**TG 8:0_12:0_14:0**

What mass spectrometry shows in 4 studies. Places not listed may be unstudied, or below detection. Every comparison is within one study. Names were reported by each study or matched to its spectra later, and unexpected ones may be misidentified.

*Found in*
skeletal muscle (Danio rerio)  1 study
stool (Homo sapiens)  1 study
white adipose tissue (Homo sapiens)  1 study
pons (Mus musculus)  1 study
thalamus (Mus musculus)  1 study